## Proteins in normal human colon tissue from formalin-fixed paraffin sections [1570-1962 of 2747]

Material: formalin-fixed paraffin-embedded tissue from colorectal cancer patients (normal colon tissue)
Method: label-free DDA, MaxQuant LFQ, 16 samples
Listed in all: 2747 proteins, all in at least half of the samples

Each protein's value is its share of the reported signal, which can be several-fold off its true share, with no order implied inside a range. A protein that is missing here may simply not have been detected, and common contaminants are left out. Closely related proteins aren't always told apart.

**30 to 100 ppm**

| gene name | name |
| --- | --- |
| ABCC3 | ATP-binding cassette sub-family C member 3 |
| ABCF1 | ATP-binding cassette sub-family F member 1 |
| ABI1 | Abl interactor 1 |
| ACSF3 | Malonate--CoA ligase ACSF3, mitochondrial |
| ACSM3 | Acyl-coenzyme A synthetase ACSM3, mitochondrial |
| ACSS1 | Acetyl-coenzyme A synthetase 2-like, mitochondrial |
| ACY1 | Aminoacylase-1 |
| ADAM10 | Disintegrin and metalloproteinase domain-containing protein 10 |
| ADSL | Adenylosuccinate lyase |
| AGMAT | Guanidino acid hydrolase, mitochondrial |
| AGPS | Alkyldihydroxyacetonephosphate synthase, peroxisomal |
| AGRN | Agrin |
| ALDH16A1 | Aldehyde dehydrogenase family 16 member A1 |
| ALDH4A1 | Delta-1-pyrroline-5-carboxylate dehydrogenase, mitochondrial |
| ALDH5A1 | Succinate-semialdehyde dehydrogenase |
| AMBP | Protein AMBP |
| ANKFY1 | Rabankyrin-5 |
| ANPEP | Aminopeptidase N |
| APOBR | Apolipoprotein B receptor |
| APOD | Apolipoprotein D |
| APPL1 | DCC-interacting protein 13-alpha |
| ARHGEF1 | Rho guanine nucleotide exchange factor 1 |
| ATP13A1 | Endoplasmic reticulum transmembrane helix translocase |
| ATP6V1H | V-type proton ATPase subunit H |
| B4DN31 | Chitinase domain-containing protein 1 |
| B7Z9B7 | cDNA FLJ54732, moderately similar to Sorbin and SH3 domain-containing protein 1 |
| BAG2 | BAG family molecular chaperone regulator 2 |
| BAX | Apoptosis regulator BAX |
| BIN1 | Myc box-dependent-interacting protein 1 |
| BLMH | Bleomycin hydrolase |
| BTF3 | Transcription factor BTF3 |
| C1R | Complement C1r subcomponent |
| C1S | Complement C1s subcomponent |
| C5 | Complement C5 |
| CACYBP | Calcyclin-binding protein |
| CARHSP1 | Calcium-regulated heat-stable protein 1 |
| CASP3 | Caspase-3 |
| CCDC6 | Coiled-coil domain-containing protein 6 |
| CD14 | Monocyte differentiation antigen CD14 |
| CD163 | Scavenger receptor cysteine-rich type 1 protein M130 |
| CD36 | Platelet glycoprotein 4 |
| CD74 | HLA class II histocompatibility antigen gamma chain |
| CD81 | CD81 antigen |
| CEACAM5 | Cell adhesion molecule CEACAM5 |
| CELF1 | CUGBP Elav-like family member 1 |
| CHCHD2/CHCHD2P9 | Coiled-coil-helix-coiled-coil-helix domain-containing protein 2 |
| CHMP3 | Charged multivesicular body protein 3 |
| CISD2 | CDGSH iron-sulfur domain-containing protein 2 |
| CLDN3 | Claudin-3 |
| CLINT1 | Clathrin interactor 1 |
| CLUH | Clustered mitochondria protein homolog |
| CNOT1 | CCR4-NOT transcription complex subunit 1 |
| COASY | Bifunctional coenzyme A synthase |
| COPS5 | COP9 signalosome complex subunit 5 |
| COPS6 | COP9 signalosome complex subunit 6 |
| COPS7B | COP9 signalosome complex subunit 7b |
| COQ9 | Ubiquinone biosynthesis protein COQ9, mitochondrial |
| COX1 | Cytochrome c oxidase subunit 1 |
| COX6A1 | Cytochrome c oxidase subunit 6A1, mitochondrial |
| CRAT | Carnitine O-acetyltransferase |
| CRKL | Crk-like protein |
| CSK | Tyrosine-protein kinase CSK |
| CSNK2B | Casein kinase II subunit beta |
| CTBP2 | C-terminal-binding protein 2 |
| CTPS1 | CTP synthase 1 |
| CUL1 | Cullin-1 |
| CUL2 | Cullin-2 |
| CUL4A | Cullin-4A |
| CYGB | Cytoglobin |
| CZIB | CXXC motif containing zinc binding protein |
| DAG1 | Dystroglycan 1 |
| DAP3 | Small ribosomal subunit protein mS29 |
| DAZAP1 | DAZ-associated protein 1 |
| DCTPP1 | dCTP pyrophosphatase 1 |
| DDC | Aromatic-L-amino-acid decarboxylase |
| DDRGK1 | DDRGK domain-containing protein 1 |
| DDX19A |  |
| DDX42 | ATP-dependent RNA helicase DDX42 |
| DERA | Deoxyribose-phosphate aldolase |
| DHRS7B | Dehydrogenase/reductase SDR family member 7B |
| DIABLO | Diablo IAP-binding mitochondrial protein |
| DIAPH2 | Protein diaphanous homolog 2 |
| DKC1 | H/ACA ribonucleoprotein complex subunit DKC1 |
| DNAJA1 | DnaJ homolog subfamily A member 1 |
| DNAJB1 | DnaJ homolog subfamily B member 1 |
| DPM1 | Dolichol-phosphate mannosyltransferase subunit 1 |
| DPP7 | Dipeptidyl peptidase 2 |
| DRG2 | Developmentally-regulated GTP-binding protein 2 |
| DSG2 | Desmoglein-2 |
| EDC4 | Enhancer of mRNA-decapping protein 4 |
| EDF1 | Endothelial differentiation-related factor 1 |
| EEF1E1 | Eukaryotic translation elongation factor 1 epsilon-1 |
| EFEMP1 | EGF-containing fibulin-like extracellular matrix protein 1 |
| EIF3G | Eukaryotic translation initiation factor 3 subunit G |
| EIF4B | Eukaryotic translation initiation factor 4B |
| EMC1 | ER membrane protein complex subunit 1 |
| ENAH | Protein enabled homolog |
| ENSA | Alpha-endosulfine |
| EPN1 | Epsin-1 |
| EPS8L3 | Epidermal growth factor receptor kinase substrate 8-like protein 3 |
| ERMP1 | Endoplasmic reticulum metallopeptidase 1 |
| ESRP1 | Epithelial splicing regulatory protein 1 |
| FAF2 | FAS-associated factor 2 |
| FAM114A1 | Protein NOXP20 |
| FARP1 | FERM, ARHGEF and pleckstrin domain-containing protein 1 |
| FBLN5 | Fibulin-5 |
| FDXR | NADPH:adrenodoxin oxidoreductase, mitochondrial |
| FEN1 | Flap endonuclease 1 |
| FIS1 | Mitochondrial fission 1 protein |
| GALK1 | Galactokinase |
| GALNT4 | Polypeptide N-acetylgalactosaminyltransferase 4 |
| GALNT7 | N-acetylgalactosaminyltransferase 7 |
| GBE1 | 1,4-alpha-glucan-branching enzyme |
| GCDH | Glutaryl-CoA dehydrogenase, mitochondrial |
| GCLC | Glutamate--cysteine ligase catalytic subunit |
| GET3 | ATPase GET3 |
| GHITM | Growth hormone-inducible transmembrane protein |
| GIPC1 | PDZ domain-containing protein GIPC1 |
| GLIPR2 | Golgi-associated plant pathogenesis-related protein 1 |
| GMPPA | Mannose-1-phosphate guanylyltransferase regulatory subunit alpha |
| GMPS | GMP synthase [glutamine-hydrolyzing] |
| GNB2 | Guanine nucleotide-binding protein G(I)/G(S)/G(T) subunit beta-2 |
| GORASP2 | Golgi reassembly-stacking protein 2 |
| GPD1 | Glycerol-3-phosphate dehydrogenase [NAD(+)], cytoplasmic |
| GPS1 | COP9 signalosome complex subunit 1 |
| GPX4 | Phospholipid hydroperoxide glutathione peroxidase GPX4 |
| GSTM1 | Glutathione S-transferase Mu 1 |
| GSTM2 | Glutathione S-transferase Mu 2 |
| HAAO | 3-hydroxyanthranilate 3,4-dioxygenase |
| HMGB3 | High mobility group protein B3 |
| HMOX2 | Heme oxygenase 2 |
| HPCAL1 | Hippocalcin-like protein 1 |
| HSD17B2 | 17-beta-hydroxysteroid dehydrogenase type 2 |
| HSPH1 | Heat shock protein 105 kDa |
| IFI30 | Gamma-interferon-inducible lysosomal thiol reductase |
| IGFBP2 | Insulin-like growth factor-binding protein 2 |
| ISOC2 | Isochorismatase domain-containing protein 2 |
| ITPA | Inosine triphosphate pyrophosphatase |
| LAMP2 | Lysosome-associated membrane glycoprotein 2 |
| LAMTOR1 | Ragulator complex protein LAMTOR1 |
| LCMT1 | Leucine carboxyl methyltransferase 1 |
| LDB3 | LIM domain-binding protein 3 |
| LEMD2 | LEM domain-containing protein 2 |
| LHPP | Phospholysine phosphohistidine inorganic pyrophosphate phosphatase |
| LSM4 | U6 snRNA-associated Sm-like protein LSm4 |
| LSM6 | U6 snRNA-associated Sm-like protein LSm6 |
| LSR | Lipolysis-stimulated lipoprotein receptor |
| LTBP4 | Latent-transforming growth factor beta-binding protein 4 |
| LUC7L2 | Putative RNA-binding protein Luc7-like 2 |
| LXN | Latexin |
| LYPLA2 | Acyl-protein thioesterase 2 |
| LYPLAL1 | Lysophospholipase-like protein 1 |
| MAGT1 | Dolichyl-diphosphooligosaccharide--protein glycosyltransferase subunit MAGT1 |
| MAN2A1 | Alpha-mannosidase 2 |
| MAN2B1 | Lysosomal alpha-mannosidase |
| MAP1B | Microtubule-associated protein 1B |
| MAP1S | Microtubule-associated protein 1S |
| MATN2 | Matrilin-2 |
| MAVS | Mitochondrial antiviral-signaling protein |
| MBOAT7 | Membrane-bound acylglycerophosphatidylinositol O-acyltransferase MBOAT7 |
| MCM4 | DNA replication licensing factor MCM4 |
| MCM5 | DNA replication licensing factor MCM5 |
| MCM7 | DNA replication licensing factor MCM7 |
| MCTS1 | Malignant T-cell-amplified sequence 1 |
| MECP2 | Methyl-CpG-binding protein 2 |
| METAP1 | Methionine aminopeptidase 1 |
| MFAP5 | Microfibrillar-associated protein 5 |
| MGLL | Monoglyceride lipase |
| MOB1A/MOB1B | MOB kinase activator 1A |
| MPC2 | Mitochondrial pyruvate carrier 2 |
| MRE11 | Double-strand break repair protein MRE11 |
| MRPL1 | Large ribosomal subunit protein uL1m |
| MRPL19 | Large ribosomal subunit protein bL19m |
| MRPL24 | Large ribosomal subunit protein uL24m |
| MRPL38 | Large ribosomal subunit protein mL38 |
| MRPL4 | Large ribosomal subunit protein uL4m |
| MRPL44 | Large ribosomal subunit protein mL44 |
| MRPL9 | Large ribosomal subunit protein bL9m |
| MRPS22 | Small ribosomal subunit protein mS22 |
| MRPS7 | Small ribosomal subunit protein uS7m |
| MTA2 | Metastasis-associated protein MTA2 |
| MTPN | Myotrophin |
| MTREX | Exosome RNA helicase MTR4 |
| MUT | Methylmalonyl-CoA mutase, mitochondrial |
| MYADM | Myeloid-associated differentiation marker |
| MYO1F | Unconventional myosin-If |
| NAP1L1 | Nucleosome assembly protein 1-like 1 |
| NCAM1 | Neural cell adhesion molecule 1 |
| NCEH1 | Neutral cholesterol ester hydrolase 1 |
| NDUFA4 | Cytochrome c oxidase subunit NDUFA4 |
| NDUFB6 | NADH dehydrogenase [ubiquinone] 1 beta subcomplex subunit 6 |
| NDUFB8 | NADH dehydrogenase [ubiquinone] 1 beta subcomplex subunit 8, mitochondrial |
| NDUFS4 | NADH dehydrogenase [ubiquinone] iron-sulfur protein 4, mitochondrial |
| NDUFS7 | NADH dehydrogenase [ubiquinone] iron-sulfur protein 7, mitochondrial |
| NEK9 | Serine/threonine-protein kinase Nek9 |
| NEXN | Nexilin |
| NFKB1 | Nuclear factor NF-kappa-B p105 subunit |
| NSUN2 | RNA cytosine C(5)-methyltransferase NSUN2 |
| NT5C | 5'(3')-deoxyribonucleotidase, cytosolic type |
| NT5C2 | Cytosolic purine 5'-nucleotidase |
| NT5E | 5'-nucleotidase |
| NUP155 | Nuclear pore complex protein Nup155 |
| NUP93 | Nuclear pore complex protein Nup93 |
| OAT | Ornithine aminotransferase, mitochondrial |
| OCIAD2 | OCIA domain-containing protein 2 |
| PABPC4 | Polyadenylate-binding protein 4 |
| PAFAH1B3 | Platelet-activating factor acetylhydrolase IB subunit alpha1 |
| PBLD | Phenazine biosynthesis-like domain-containing protein |
| PCYT1A | Choline-phosphate cytidylyltransferase A |
| PDCD10 | Programmed cell death protein 10 |
| PDLIM4 | PDZ and LIM domain protein 4 |
| PEA15 | Astrocytic phosphoprotein PEA-15 |
| PFAS | Phosphoribosylformylglycinamidine synthase |
| PFDN6 | Prefoldin subunit 6 |
| PFKFB2 | 6-phosphofructo-2-kinase/fructose-2,6-bisphosphatase 2 |
| PGAM5 | Serine/threonine-protein phosphatase PGAM5, mitochondrial |
| PIN1 | Peptidyl-prolyl cis-trans isomerase NIMA-interacting 1 |
| PITHD1 | PITH domain-containing protein 1 |
| PITPNA | Phosphatidylinositol transfer protein alpha isoform |
| PLCB3 | 1-phosphatidylinositol 4,5-bisphosphate phosphodiesterase beta-3 |
| PLCG2 | 1-phosphatidylinositol 4,5-bisphosphate phosphodiesterase gamma-2 |
| PLIN4 | Perilipin-4 |
| PLXNB2 | Plexin-B2 |
| PML | Protein PML |
| PMPCB | Mitochondrial-processing peptidase subunit beta |
| PNPO | Pyridoxine-5'-phosphate oxidase |
| PNPT1 | Polyribonucleotide nucleotidyltransferase 1, mitochondrial |
| POF1B | Protein POF1B |
| PON2 | Serum paraoxonase/arylesterase 2 |
| PPM1A | Protein phosphatase 1A |
| PPM1G | Protein phosphatase 1G |
| PPP6R3 | Serine/threonine-protein phosphatase 6 regulatory subunit 3 |
| PPT1 | Palmitoyl-protein thioesterase 1 |
| PRKACA | cAMP-dependent protein kinase catalytic subunit alpha |
| PRKG1 | cGMP-dependent protein kinase 1 |
| PRRC1 | Protein PRRC1 |
| PSMB10 | Proteasome subunit beta type-10 |
| PSMB5 | Proteasome subunit beta type-5 |
| PSMB9 | Proteasome subunit beta type-9 |
| PSMF1 | Proteasome inhibitor PI31 subunit |
| PTER | N-acetyltaurine hydrolase |
| PTGES2 | Prostaglandin E synthase 2 |
| PTGIS | Prostacyclin synthase |
| PTPN1 | Tyrosine-protein phosphatase non-receptor type 1 |
| PTPN11 | Tyrosine-protein phosphatase non-receptor type 11 |
| RAB18 | Ras-related protein Rab-18 |
| RAB23 | Ras-related protein Rab-23 |
| RAB25 | Ras-related protein Rab-25 |
| RAB5B | Ras-related protein Rab-5B |
| RAB8A | Ras-related protein Rab-8A |
| RABL6 | Rab-like protein 6 |
| RANBP2 | E3 SUMO-protein ligase RanBP2 |
| RANGAP1 | Ran GTPase-activating protein 1 |
| RBBP4 | Histone-binding protein RBBP4 |
| RBM39 | RNA-binding protein 39 |
| RBM4 | RNA-binding protein 4 |
| RDX | Radixin |
| REEP5 | Receptor expression-enhancing protein 5 |
| RETSAT | All-trans-retinol 13,14-reductase |
| RHOT2 | Mitochondrial Rho GTPase 2 |
| ROCK2 | Rho-associated protein kinase 2 |
| RPS29 | Small ribosomal subunit protein uS14 |
| RSL1D1 | Ribosomal L1 domain-containing protein 1 |
| RTCA | RNA 3'-terminal phosphate cyclase |
| S100B | Protein S100-B |
| SACM1L | Phosphatidylinositol-3-phosphatase SAC1 |
| SAFB | Scaffold attachment factor B1 |
| SARS2 | Serine--tRNA ligase, mitochondrial |
| SCAMP2 | Secretory carrier-associated membrane protein 2 |
| SCFD1 | Sec1 family domain-containing protein 1 |
| SCRIB | Protein scribble homolog |
| SCRN1 | Secernin-1 |
| SEC11A | Signal peptidase complex catalytic subunit SEC11A |
| SEC11C | Signal peptidase complex catalytic subunit SEC11C |
| SEC13 | Protein SEC13 homolog |
| SEC23B | Protein transport protein Sec23B |
| SEC23IP | SEC23-interacting protein |
| SEC24D | Protein transport protein Sec24D |
| SEC63 | Translocation protein SEC63 homolog |
| SEPTIN10 | Septin-10 |
| SERPINF2 | Alpha-2-antiplasmin |
| SF1 | Splicing factor 1 |
| SGCD | Delta-sarcoglycan |
| SKP1 | S-phase kinase-associated protein 1 |
| SLC3A2 | Amino acid transporter heavy chain SLC3A2 |
| SLC4A4 | Electrogenic sodium bicarbonate cotransporter 1 |
| SMARCA2 | SWI/SNF-related matrix-associated actin-dependent regulator of chromatin subfamily A member 2 |
| SMARCA5 | SWI/SNF-related matrix-associated actin-dependent regulator of chromatin subfamily A member 5 |
| SMC3 | Structural maintenance of chromosomes protein 3 |
| SMCHD1 | Structural maintenance of chromosomes flexible hinge domain-containing protein 1 |
| SMU1 | WD40 repeat-containing protein SMU1 |
| SNRNP40 | U5 small nuclear ribonucleoprotein 40 kDa protein |
| SNX12 | Sorting nexin-12 |
| SNX5 | Sorting nexin-5 |
| SNX9 | Sorting nexin-9 |
| SPCS1 | Signal peptidase complex subunit 1 |
| SPRYD4 | SPRY domain-containing protein 4 |
| SPTB | Spectrin beta chain, erythrocytic |
| SRP14 | Signal recognition particle 14 kDa protein |
| SRP72 | Signal recognition particle subunit SRP72 |
| SRPRA | Signal recognition particle receptor subunit alpha |
| SRSF10 | Serine/arginine-rich splicing factor 10 |
| SRSF9 | Serine/arginine-rich splicing factor 9 |
| ST14 | Suppressor of tumorigenicity 14 protein |
| STARD10 | START domain-containing protein 10 |
| STAT5B | Signal transducer and activator of transcription 5B |
| STAT6 | Signal transducer and activator of transcription 6 |
| STIM1 | Stromal interaction molecule 1 |
| STMN1 | Stathmin |
| STRN | Striatin |
| STX12 | Syntaxin-12 |
| STX7 | Syntaxin-7 |
| STXBP2 | Syntaxin-binding protein 2 |
| STXBP3 | Syntaxin-binding protein 3 |
| SUGT1 | Protein SGT1 homolog |
| SUMF2 | Inactive C-alpha-formylglycine-generating enzyme 2 |
| SUPT16H | FACT complex subunit SPT16 |
| SYPL1 | Synaptophysin-like protein 1 |
| TAP2 | Antigen peptide transporter 2 |
| TAPBP | Tapasin |
| TBCB | Tubulin-folding cofactor B |
| TBL2 | Transducin beta-like protein 2 |
| TBRG4 | FAST kinase domain-containing protein 4 |
| TCEA1 | Transcription elongation factor A protein 1 |
| TCERG1 | Transcription elongation regulator 1 |
| THUMPD1 | THUMP domain-containing protein 1 |
| TIAL1 | Nucleolysin TIAR |
| TJP2 | Tight junction protein 2 |
| TM9SF3 | Transmembrane 9 superfamily member 3 |
| TM9SF4 | Transmembrane 9 superfamily member 4 |
| TMED5 | Transmembrane emp24 domain-containing protein 5 |
| TNKS1BP1 | 182 kDa tankyrase-1-binding protein |
| TOLLIP | Toll-interacting protein |
| TOM1L2 | TOM1-like protein 2 |
| TOP1 | DNA topoisomerase 1 |
| TOR1AIP1 | Torsin-1A-interacting protein 1 |
| TSG101 | Tumor susceptibility gene 101 protein |
| TUBB3 | Tubulin beta-3 chain |
| TUBB8 | Tubulin beta-8 chain |
| TUBG1/TUBG2 | Tubulin gamma-1 chain |
| TXNDC12 | Thioredoxin domain-containing protein 12 |
| TXNDC17 | Thioredoxin domain-containing protein 17 |
| TXNRD2 | thioredoxin-disulfide reductase (NADPH) |
| U2AF1/U2AF1L4 | Splicing factor U2AF 35 kDa subunit |
| U2SURP | U2 snRNP-associated SURP motif-containing protein |
| UBE2K | Ubiquitin-conjugating enzyme E2 K |
| UBE2M | NEDD8-conjugating enzyme Ubc12 |
| UCHL3 | Ubiquitin carboxyl-terminal hydrolase isozyme L3 |
| UCHL5 | Ubiquitin carboxyl-terminal hydrolase isozyme L5 |
| UFM1 | Ubiquitin-fold modifier 1 |
| UGT1A1 | UDP-glucuronosyltransferase 1A1 |
| UNC45A | Protein unc-45 homolog A |
| VAC14 | Protein VAC14 homolog |
| VAMP3 | Vesicle-associated membrane protein 3 |
| VAPA | Vesicle-associated membrane protein-associated protein A |
| VBP1 | Prefoldin subunit 3 |
| VILL | Villin-like protein |
| VPS4A | Vacuolar protein sorting-associated protein 4A |
| VTA1 | Vacuolar protein sorting-associated protein VTA1 homolog |
| WASF2 | Actin-binding protein WASF2 |
| WASHC5 | WASH complex subunit 5 |
| XPO7 | Exportin-7 |
| XRN2 | 5'-3' exoribonuclease 2 |
| YKT6 | Synaptobrevin homolog YKT6 |

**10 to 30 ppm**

| gene | protein |
| --- | --- |
| AGK | Acylglycerol kinase, mitochondrial |
| ARL3 | ADP-ribosylation factor-like protein 3 |
| BPHL | Serine hydrolase BPHL |
| CDIPT | CDP-diacylglycerol--inositol 3-phosphatidyltransferase |
| CIRBP | Cold-inducible RNA-binding protein |
| COQ8A | Atypical kinase COQ8A, mitochondrial |
| CSNK2A2 | Casein kinase II subunit alpha' |
| DNAJC3 | DnaJ homolog subfamily C member 3 |
| GRPEL1 | GrpE protein homolog 1, mitochondrial |
| INA | Alpha-internexin |
| KPNA3 | Importin subunit alpha-4 |
| LIN7C | Protein lin-7 homolog C |
| LRRC10B | Leucine-rich repeat-containing protein 10B |
| LRRFIP1 | Leucine-rich repeat flightless-interacting protein 1 |
| LSS | Lanosterol synthase |
| MPI | Mannose-6-phosphate isomerase |
| MPO | Myeloperoxidase |
| MRPS31 | Small ribosomal subunit protein mS31 |
| MRPS5 | Small ribosomal subunit protein uS5m |
| MTARC2 | Mitochondrial amidoxime reducing component 2 |
| PBXIP1 | Pre-B-cell leukemia transcription factor-interacting protein 1 |
| PLIN1 | Perilipin-1 |
| PPP2R5D | Serine/threonine-protein phosphatase 2A 56 kDa regulatory subunit delta isoform |
| PRXL2A | Peroxiredoxin-like 2A |
| PSME3 | Proteasome activator complex subunit 3 |
| SLC16A1 | Monocarboxylate transporter 1 |
| SLC44A2 | Choline transporter-like protein 2 |
| TLN2 | Talin-2 |
| TOP2B | DNA topoisomerase 2-beta |